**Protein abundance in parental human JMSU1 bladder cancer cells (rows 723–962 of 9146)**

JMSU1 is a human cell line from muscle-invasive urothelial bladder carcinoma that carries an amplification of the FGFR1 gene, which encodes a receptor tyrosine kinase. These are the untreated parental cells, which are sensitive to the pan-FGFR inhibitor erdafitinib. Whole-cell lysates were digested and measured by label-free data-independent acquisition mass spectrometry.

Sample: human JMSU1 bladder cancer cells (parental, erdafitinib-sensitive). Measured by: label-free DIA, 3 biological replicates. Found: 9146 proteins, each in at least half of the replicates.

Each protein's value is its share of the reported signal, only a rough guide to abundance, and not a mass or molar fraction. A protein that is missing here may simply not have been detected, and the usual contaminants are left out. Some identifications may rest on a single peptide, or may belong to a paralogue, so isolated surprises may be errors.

rank	gene name	amount (%)
723	MDN1	0.024
724	CENPE	0.024
725	MYOF	0.024
726	TAB2	0.024
727	THRAP3	0.024
728	SYNRG	0.024
729	CDC40	0.024
730	LARP4	0.024
731	DFFA	0.024
732	PSMD2	0.024
733	TIMELESS	0.024
734	SBDS	0.024
735	GPKOW	0.024
736	RFC2	0.024
737	ZNF281	0.024
738	PHKB	0.024
739	VAPA	0.024
740	GCA	0.024
741	RPN2	0.024
742	RPS10	0.024
743	LARP4B	0.024
744	LASP1	0.024
745	TMED4	0.024
746	RUVBL1	0.024
747	U2AF2	0.024
748	MTCL1	0.024
749	ACAD9	0.024
750	ANKRD17	0.024
751	CAPZB	0.024
752	ARHGAP39	0.024
753	TLN1	0.024
754	FUBP3	0.024
755	WDHD1	0.024
756	SMC1B	0.024
757	JMJD1C	0.024
758	DDX10	0.024
759	GTF2I	0.024
760	NUP210	0.024
761	PRKAA1	0.024
762	UBA3	0.024
763	FABP5	0.024
764	ALDH9A1	0.024
765	F10	0.024
766	RBMX	0.024
767	UCHL3	0.024
768	EIF3M	0.024
769	DNAJB1	0.024
770	DDX31	0.024
771	TASOR	0.024
772	SND1	0.024
773	TRIM62	0.024
774	CNN2	0.024
775	DDX46	0.024
776	ADAM9	0.024
777	MYBBP1A	0.024
778	POLR2E	0.024
779	PHLPP2	0.024
780	IQGAP3	0.023
781	ATAD2B	0.023
782	CS	0.023
783	LRCH1	0.023
784	DCUN1D1	0.023
785	ZC3H7A	0.023
786	SART3	0.023
787	MYCBP2	0.023
788	ZNF280C	0.023
789	SENP1	0.023
790	FEN1	0.023
791	MEF2D	0.023
792	GSTK1	0.023
793	USP8	0.023
794	OTUD3	0.023
795	RTF1	0.023
796	SRP14	0.023
797	MYO19	0.023
798	ACIN1	0.023
799	RPL7A	0.023
800	PCCB	0.023
801	SMYD4	0.023
802	CDK11B	0.023
803	LARP1	0.023
804	ARHGAP21	0.023
805	NDUFS7	0.023
806	MAPK1	0.023
807	TMX1	0.023
808	DOCK5	0.023
809	PBRM1	0.023
810	AJUBA	0.023
811	PAPSS2	0.023
812	BCLAF1	0.023
813	HNRNPH1	0.023
814	HADHA	0.023
815	CPOX	0.023
816	APEH	0.023
817	RPL8	0.023
818	CAP2	0.023
819	COLGALT1	0.023
820	MCM5	0.023
821	GNAS	0.023
822	CDC37	0.023
823	MTA2	0.023
824	DYNC1LI1	0.023
825	RAB7A	0.023
826	DDOST	0.023
827	MRPL21	0.023
828	KIFC1	0.023
829	PHLPP1	0.023
830	RBPJ	0.023
831	ASCC3	0.023
832	PDIA6	0.023
833	MRPS9	0.023
834	PALS2	0.023
835	PFAS	0.023
836	WDR1	0.023
837	MTX2	0.023
838	SNRNP70	0.023
839	PPP2R5E	0.022
840	TRMU	0.022
841	JADE3	0.022
842	RFC5	0.022
843	PPP2R1B	0.022
844	TXN	0.022
845	CTNND1	0.022
846	TSN	0.022
847	SNX2	0.022
848	PDIA4	0.022
849	RBM28	0.022
850	MIDEAS	0.022
851	ICAM1	0.022
852	HMOX2	0.022
853	TRIP11	0.022
854	EIF6	0.022
855	COPZ1	0.022
856	STAU1	0.022
857	S100A10	0.022
858	FKBP4	0.022
859	URI1	0.022
860	CAPZA2	0.022
861	CHORDC1	0.022
862	P4HB	0.022
863	ATP1B1	0.022
864	DDAH2	0.022
865	EXOC8	0.022
866	IMMT	0.022
867	EPS15	0.022
868	ZYX	0.022
869	RAB11B	0.022
870	PML	0.022
871	EIF2B4	0.022
872	VPS35	0.022
873	GALNT7	0.022
874	SPATA2	0.022
875	NUCB1	0.022
876	CEP192	0.022
877	RANBP1	0.022
878	CBX5	0.022
879	PPIG	0.022
880	ETFA	0.022
881	EIF3I	0.022
882	TTC1	0.022
883	PIKFYVE	0.022
884	YTHDF2	0.022
885	RNF138	0.022
886	COQ8A	0.022
887	CTTN	0.022
888	FHL3	0.022
889	KIF13B	0.022
890	TRIP10	0.022
891	CCT5	0.022
892	AKAP12	0.022
893	STARD3	0.022
894	UBE2V1	0.022
895	WARS1	0.022
896	TNKS1BP1	0.022
897	ITM2C	0.022
898	MYH10	0.022
899	RBM10	0.022
900	CRLF3	0.022
901	LIX1L	0.022
902	RECQL	0.022
903	INTS11	0.022
904	NSUN5	0.022
905	PRPF3	0.022
906	CAV1	0.022
907	CPSF7	0.022
908	PI4K2A	0.022
909	RPS21	0.022
910	RPL38	0.022
911	SRGAP2	0.022
912	UBE2M	0.022
913	M6PR	0.022
914	HYOU1	0.022
915	GNL2	0.022
916	PPAN	0.022
917	ANAPC1	0.022
918	RAC2	0.022
919	SNRPD1	0.022
920	NUP214	0.021
921	PPP1R12A	0.021
922	NSD1	0.021
923	ASAH1	0.021
924	EOGT	0.021
925	RANBP2	0.021
926	EML3	0.021
927	CAVIN2	0.021
928	TMEM254	0.021
929	SNRPD3	0.021
930	HSP90AB2P	0.021
931	SRRM2	0.021
932	ZC3HAV1	0.021
933	PSMD13	0.021
934	SRBD1	0.021
935	TOR1A	0.021
936	PLEKHF2	0.021
937	TBCB	0.021
938	GDA	0.021
939	DBR1	0.021
940	PSMA6	0.021
941	PSMB4	0.021
942	CDC20	0.021
943	RB1CC1	0.021
944	INTS1	0.021
945	ACTR2	0.021
946	APEX1	0.021
947	LRCH4	0.021
948	CLPP	0.021
949	OPA1	0.021
950	H2BC11/H2BC21	0.021
951	GOT2	0.021
952	SEC61A1	0.021
953	KHDRBS1	0.021
954	GRAMD1A	0.021
955	RSF1	0.021
956	UFL1	0.021
957	ARHGEF12	0.021
958	USP14	0.021
959	VDAC2	0.021
960	KNSTRN	0.021
961	MAP4K4	0.021
962	SRSF7	0.021